## TMEM101, Transmembrane protein 101 in Homo sapiens

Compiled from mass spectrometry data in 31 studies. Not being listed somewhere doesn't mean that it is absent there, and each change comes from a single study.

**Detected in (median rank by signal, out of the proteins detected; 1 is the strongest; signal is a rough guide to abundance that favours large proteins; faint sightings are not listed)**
• low-grade serous ovarian cancer cells; #1300 of 3400 (1 study)
• HMy2.C1R cells; #3200 of 7700 (1 study)
• Ramos cells; #3300 of 6800 (1 study)
• PC-3 cells; #3500 of 7900 (2 studies, 2900 to 4200)
• IMR-90 cells; #4300 of 8500 (1 study)
• HT-29 cells; #4200 of 6700 (2 studies, 2100 to 6200)
• cultured cancer cells; #4900 of 8300 (1 study)
• K562 cells; #4800 of 7700 (2 studies, 4200 to 5400)
• MDA-MB-231 cells; #4800 of 7000 (3 studies, 3300 to 6100)
• U2OS cells; #5400 of 8700 (1 study)
• Huh7 cells; #4900 of 7200 (1 study)
• HepG2 cells; #5600 of 8500 (3 studies, 5000 to 6300)
• A549 cells; #5200 of 7500 (3 studies, 5000 to 5500)

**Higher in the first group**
• riboflavin-deficient vs 1 µM riboflavin medium, 144 h — human A375 melanoma cells — 1.6× (n=5)
• ancestral SARS-CoV-2 (3 days) vs not infected — human Calu-3 lung adenocarcinoma cells — 1.3× (n=3)
• alpha variant SARS-CoV-2 (7 days) vs not infected — human Calu-3 lung adenocarcinoma cells — 1.7× (n=3)
• gefitinib-resistant HCC827/GR vs parental HCC827 — human HCC827 lung adenocarcinoma cells — 1.7× (n=3)
• Ngn2-induced neurons (18 days) vs hiPSCs — human hiPSC-derived Ngn2-induced neurons vs human hiPSCs — 4× (n=2)
• day 17 of differentiation vs day 0 iPSCs — human Ff-I01 iPSCs differentiated into hepatocyte-like cells in 2D culture — 3.3× (n=2)
• day 21 of differentiation vs day 0 iPSCs — human Ff-I01 iPSCs differentiated into hepatocyte-like cells in 2D culture — 2.3× (n=3)
• LIN28A overexpression vs empty vector — human K562 cells stably transduced with a lentiviral vector — 1.8× (n=3)
• PC3 prostate cancer cells vs benign RWPE-1 cells, both in MEM — human PC3 prostate cancer cells vs human RWPE-1 benign prostate epithelial cells — 2.1× (n=3)
• differentiation for 10 days vs undifferentiated, wild type — human SH-SY5Y neuroblastoma cells — 1.6× (n=3)

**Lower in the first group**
• LPS (24 h) vs untreated — differentiated polarized monolayers of human ARPE-19 cells — 1.5× (n=3)
• ATPAF1, ATPAF2 and FMC1 triple knockout vs wild type — mitoplasts from human HEK293 cells — 1.7× (n=2)
• LNCaP prostate cancer cells vs benign RWPE-1 cells, both in MEM — human LNCaP prostate cancer cells vs human RWPE-1 benign prostate epithelial cells — 1.6× (n=3)
• 48 h after enzymatic dissociation vs undissociated monolayer — human induced pluripotent stem cell-derived retinal pigment epithelium monolayers — 1.5× (n=3)
• 10 µM TBBPA vs DMSO (4 days) — in vitro differentiated human SGBS adipocytes — 1.7× (n=4)
• 10 µM TBBPA vs DMSO (8 days) — in vitro differentiated human SGBS adipocytes — 2× (n=4)
• 10 µM TCBPA vs DMSO (8 days) — in vitro differentiated human SGBS adipocytes — 1.6× (n=4)